**Exosome proteins of human MDA-MB-231 versus MCF7 breast cancer cells**

This page compares exosomes from triple-negative, mesenchymal-like MDA-MB-231 cells with exosomes from estrogen receptor-positive, luminal A MCF7 cells. Vesicles came from 96-hour conditioned medium containing exosome-depleted serum and were isolated by serial ultracentrifugation. Proteins were quantified by label-free SWATH mass spectrometry. The two lines differ genetically and in subtype, so differences reflect the whole cell of origin, not a single factor.

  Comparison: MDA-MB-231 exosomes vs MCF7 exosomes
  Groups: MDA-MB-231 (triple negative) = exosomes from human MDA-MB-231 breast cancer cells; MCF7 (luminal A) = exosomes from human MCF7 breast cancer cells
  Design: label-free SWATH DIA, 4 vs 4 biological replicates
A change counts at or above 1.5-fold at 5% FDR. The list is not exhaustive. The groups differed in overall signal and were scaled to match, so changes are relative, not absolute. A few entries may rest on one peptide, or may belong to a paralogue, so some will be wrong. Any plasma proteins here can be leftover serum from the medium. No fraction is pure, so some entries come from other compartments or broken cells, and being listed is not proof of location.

Of 345 proteins tested, 60 were higher and 64 lower in “MDA-MB-231 (triple negative)” than in “MCF7 (luminal A)”.

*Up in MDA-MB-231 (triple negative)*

| gene name | name | fold change | consistent replicates | q |
| --- | --- | --- | --- | --- |
| EDIL3 | EGF-like repeat and discoidin I-like domain-containing protein 3 | 180-fold | 4/4 | 8e-05 |
| PTX3 | Pentraxin-related protein PTX3 | 31-fold | 4/4 | 0.002 |
| VIM | Vimentin | 27-fold | 4/4 | 0.0004 |
| ANXA1 | Annexin A1 | 22-fold | 4/4 | 9e-05 |
| HLA-B | HLA class I histocompatibility antigen, B alpha chain | 17-fold | 4/4 | 4e-05 |
| FN1 | Fibronectin | 16-fold | 4/4 | 0.003 |
| LDHB | L-lactate dehydrogenase B chain | 16-fold | 4/4 | 0.001 |
| LGALS3BP | Galectin-3-binding protein | 13-fold | 4/4 | 0.0007 |
| GNG12 | Guanine nucleotide-binding protein G(I)/G(S)/G(O) subunit gamma-12 | 13-fold | 4/4 | 0.03 |
| MSN | Moesin | 13-fold | 4/4 | 0.0002 |
| CCT3 | T-complex protein 1 subunit gamma | 12-fold | 4/4 | 0.0009 |
| LGALS1 | Galectin-1 | 12-fold | 4/4 | 0.002 |
| BST2 | Bone marrow stromal antigen 2 | 10-fold | 4/4 | 0.01 |
| THBS1 | Thrombospondin-1 | 8.9-fold | 4/4 | 0.002 |
| NT5E | 5'-nucleotidase | 7.9-fold | 4/4 | 8e-05 |
| ITGA2 | Integrin alpha-2 | 7.8-fold | 4/4 | 0.0004 |
| CDCP1 | CUB domain-containing protein 1 | 7.6-fold | 4/4 | 0.0005 |
| TCP1 | T-complex protein 1 subunit alpha | 7.3-fold | 4/4 | 0.0002 |
| CD44 | CD44 antigen | 6.1-fold | 4/4 | 0.0004 |
| ANXA2 | Annexin A2 | 5.8-fold | 4/4 | 0.0004 |
| ANXA6 | Annexin A6 | 5.5-fold | 4/4 | 0.001 |
| CD82 | CD82 antigen | 5.5-fold | 4/4 | 0.05 |
| CCT8 | T-complex protein 1 subunit theta | 5.5-fold | 4/4 | 0.001 |
| S100A10 | Protein S100-A10 | 5.5-fold | 4/4 | 0.008 |
| ITGB1 | Integrin beta-1 | 5.4-fold | 4/4 | 0.0002 |
| ITGA3 | Integrin alpha-3 | 5.2-fold | 4/4 | 0.0004 |
| HLA-A | HLA class I histocompatibility antigen, A alpha chain | 4.9-fold | 4/4 | 0.0003 |
| CCT4 | T-complex protein 1 subunit delta | 4.8-fold | 4/4 | 0.003 |
| CCT7 | T-complex protein 1 subunit eta | 4.6-fold | 4/4 | 0.01 |
| ACTN1 | Alpha-actinin-1 | 4.3-fold | 4/4 | 0.005 |
| HSP90AA1 | Heat shock protein HSP 90-alpha | 4.2-fold | 4/4 | 0.0008 |
| CLIC1 | Chloride intracellular channel protein 1 | 4.2-fold | 4/4 | 0.0003 |
| PGAM1 | Phosphoglycerate mutase 1 | 4.1-fold | 4/4 | 0.007 |
| MFGE8 | Lactadherin | 4-fold | 4/4 | 0.05 |
| AHCY | Adenosylhomocysteinase | 3.9-fold | 4/4 | 0.001 |
| STIM2 | Stromal interaction molecule 2 | 3.8-fold | 4/4 | 0.02 |
| IMPDH2 | Inosine-5'-monophosphate dehydrogenase 2 | 3.7-fold | 4/4 | 0.02 |
| MYH9 | Myosin-9 | 3.6-fold | 4/4 | 0.009 |
| CCT2 | T-complex protein 1 subunit beta | 3.5-fold | 4/4 | 0.02 |
| RPL12 | Large ribosomal subunit protein uL11 | 3.4-fold | 4/4 | 0.04 |
| TUBB | Tubulin beta chain | 3.2-fold | 4/4 | 0.006 |
| PSMA4 | Proteasome subunit alpha type-4 | 3.2-fold | 4/4 | 0.006 |
| LDHA | L-lactate dehydrogenase A chain | 3.1-fold | 4/4 | 0.003 |
| TNC | Tenascin | 3.1-fold | 4/4 | 0.03 |
| HSP90AB1 | Heat shock protein HSP 90-beta | 3-fold | 4/4 | 0.006 |
| TXN | Thioredoxin | 3-fold | 4/4 | 0.03 |
| CCT6A | T-complex protein 1 subunit zeta | 3-fold | 4/4 | 0.04 |
| LAMP1 | Lysosome-associated membrane glycoprotein 1 | 2.6-fold | 4/4 | 0.05 |
| ARPC4 | Actin-related protein 2/3 complex subunit 4 | 2.6-fold | 4/4 | 0.007 |
| TUBA1B | Tubulin alpha-1B chain | 2.5-fold | 4/4 | 0.008 |
| S100A11 | Protein S100-A11 | 2.4-fold | 4/4 | 0.04 |
| PGK1 | Phosphoglycerate kinase 1 | 2.3-fold | 4/4 | 0.008 |
| LAMP2 | Lysosome-associated membrane glycoprotein 2 | 2.2-fold | 4/4 | 0.03 |
| VCP | Transitional endoplasmic reticulum ATPase | 2.2-fold | 4/4 | 0.006 |
| CD59 | CD59 glycoprotein | 2.1-fold | 4/4 | 0.03 |
| LAMA5 | Laminin subunit alpha-5 | 2.1-fold | 4/4 | 0.03 |
| PKM | Pyruvate kinase PKM | 2-fold | 4/4 | 0.02 |
| UBA52 | Ubiquitin-ribosomal protein eL40 fusion protein | 2-fold | 4/4 | 0.04 |
| HSPA8 | Heat shock cognate 71 kDa protein | 1.9-fold | 4/4 | 0.05 |
| EEF1A1 | Elongation factor 1-alpha 1 | 1.8-fold | 4/4 | 0.03 |

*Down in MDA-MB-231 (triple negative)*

| gene name | protein name | fold change | consistent replicates | q |
| --- | --- | --- | --- | --- |
| EEF1A2 | Elongation factor 1-alpha 2 | 44-fold | 4/4 | 0.001 |
| SERINC5 | Serine incorporator 5 | 19-fold | 4/4 | 0.001 |
| LSR | Lipolysis-stimulated lipoprotein receptor | 18-fold | 4/4 | 4e-05 |
| APRT | Adenine phosphoribosyltransferase | 16-fold | 4/4 | 0.01 |
| EPCAM | Epithelial cell adhesion molecule | 15-fold | 4/4 | 3e-05 |
| MUC5AC | Mucin-5AC | 15-fold | 4/4 | 0.004 |
| AGR2 | Anterior gradient protein 2 homolog | 15-fold | 4/4 | 0.003 |
| H1-5 | Histone H1.5 | 14-fold | 4/4 | 0.03 |
| CA12 | Carbonic anhydrase 12 | 13-fold | 4/4 | 4e-05 |
| CRABP2 | Cellular retinoic acid-binding protein 2 | 13-fold | 4/4 | 0.007 |
| SLC12A2 | Solute carrier family 12 member 2 | 12-fold | 4/4 | 0.008 |
| FAM234A | Protein FAM234A | 11-fold | 4/4 | 0.001 |
| FBP1 | Fructose-1,6-bisphosphatase 1 | 10-fold | 4/4 | 0.003 |
| ST14 | Suppressor of tumorigenicity 14 protein | 9.7-fold | 4/4 | 0.008 |
| MUC1 | Mucin-1 | 9.1-fold | 4/4 | 0.0003 |
| GFRA1 | GDNF family receptor alpha-1 | 9-fold | 4/4 | 0.001 |
| HSPB1 | Heat shock protein beta-1 | 8.7-fold | 4/4 | 0.001 |
| RACGAP1 | Rac GTPase-activating protein 1 | 8.3-fold | 4/4 | 0.001 |
| CTNND1 | Catenin delta-1 | 8.2-fold | 4/4 | 0.001 |
| MUC5B | Mucin-5B | 8-fold | 4/4 | 0.007 |
| VPS37C | Vacuolar protein sorting-associated protein 37C | 7.9-fold | 4/4 | 0.007 |
| CLDN3 | Claudin-3 | 7.6-fold | 4/4 | 0.002 |
| TACSTD2 | Tumor-associated calcium signal transducer 2 | 7.4-fold | 4/4 | 8e-05 |
| ARRDC1 | Arrestin domain-containing protein 1 | 7-fold | 4/4 | 0.008 |
| CTNNA1 | Catenin alpha-1 | 6.8-fold | 4/4 | 0.001 |
| KRT8 | Keratin, type II cytoskeletal 8 | 6.5-fold | 4/4 | 0.001 |
| LLGL2 | LLGL scribble cell polarity complex component 2 | 6.5-fold | 4/4 | 0.008 |
| IGSF8 | Immunoglobulin superfamily member 8 | 6.3-fold | 4/4 | 0.005 |
| CD9 | CD9 antigen | 6.2-fold | 4/4 | 0.002 |
| RAP2C | Ras-related protein Rap-2c | 6-fold | 4/4 | 0.0003 |
| GNAI3 | Guanine nucleotide-binding protein G(i) subunit alpha-3 | 5.8-fold | 4/4 | 0.0004 |
| GPRC5A | Retinoic acid-induced protein 3 | 5.7-fold | 4/4 | 0.002 |
| TSPAN15 | Tetraspanin-15 | 5.5-fold | 4/4 | 0.02 |
| NHERF1 | Na(+)/H(+) exchange regulatory cofactor NHE-RF1 | 5.4-fold | 4/4 | 0.003 |
| CLU | Clusterin | 5.1-fold | 4/4 | 0.003 |
| IGSF3 | Immunoglobulin superfamily member 3 | 4.8-fold | 4/4 | 0.004 |
| SCARB1 | Scavenger receptor class B member 1 | 4.8-fold | 4/4 | 0.005 |
| TPBG | Trophoblast glycoprotein | 4.7-fold | 4/4 | 0.0007 |
| WASF2 | Actin-binding protein WASF2 | 4.6-fold | 4/4 | 0.001 |
| HSPD1 | 60 kDa heat shock protein, mitochondrial | 4.5-fold | 4/4 | 0.05 |
| KRT18 | Keratin, type I cytoskeletal 18 | 4.4-fold | 4/4 | 0.01 |
| PTGFRN | Prostaglandin F2 receptor negative regulator | 4.3-fold | 4/4 | 0.01 |
| BCAM | Basal cell adhesion molecule | 4.3-fold | 4/4 | 0.003 |
| STXBP3 | Syntaxin-binding protein 3 | 4.1-fold | 4/4 | 0.003 |
| BAIAP2 | BAR/IMD domain-containing adapter protein 2 | 4.1-fold | 4/4 | 0.03 |
| S100A14 | Protein S100-A14 | 4.1-fold | 4/4 | 0.02 |
| STOM | Stomatin | 3.8-fold | 4/4 | 0.004 |
| CDH1 | Cadherin-1 | 3.7-fold | 4/4 | 0.02 |
| ITGB5 | Integrin beta-5 | 3.7-fold | 4/4 | 0.02 |
| F11R | Junctional adhesion molecule A | 3.7-fold | 4/4 | 0.008 |
| CD81 | CD81 antigen | 3.5-fold | 4/4 | 0.05 |
| TSG101 | Tumor susceptibility gene 101 protein | 3.3-fold | 4/4 | 0.04 |
| GNB2 | Guanine nucleotide-binding protein G(I)/G(S)/G(T) subunit beta-2 | 3.3-fold | 4/4 | 0.001 |
| GNAS | Guanine nucleotide-binding protein G(s) subunit alpha isoforms XLas | 3.2-fold | 4/4 | 0.04 |
| S100A16 | Protein S100-A16 | 2.9-fold | 4/4 | 0.01 |
| GNA13 | Guanine nucleotide-binding protein subunit alpha-13 | 2.6-fold | 4/4 | 0.004 |
| MVB12A | Multivesicular body subunit 12A | 2.6-fold | 4/4 | 0.04 |
| RAB8A | Ras-related protein Rab-8A | 2.3-fold | 4/4 | 0.02 |
| SLC1A5 | Neutral amino acid transporter B(0) | 2.3-fold | 4/4 | 0.008 |
| G6PD | Glucose-6-phosphate 1-dehydrogenase | 2.3-fold | 4/4 | 0.03 |
| ITGAV | Integrin alpha-V | 2.3-fold | 4/4 | 0.04 |
| GNB1 | Guanine nucleotide-binding protein G(I)/G(S)/G(T) subunit beta-1 | 2.2-fold | 4/4 | 0.01 |
| RAB13 | Ras-related protein Rab-13 | 2-fold | 4/4 | 0.03 |
| ALDOA | Fructose-bisphosphate aldolase A | 2-fold | 4/4 | 0.02 |

Proteins higher in MDA-MB-231 exosomes include mesenchymal and adhesion proteins such as vimentin, fibronectin, CD44, galectin-1, annexins and several integrins. Proteins lower in them include epithelial and luminal proteins: EPCAM, claudin-3, MUC1, keratin 8, the catenins, and the estrogen-associated AGR2 and CA12. This matches the epithelial-to-mesenchymal contrast between these lines.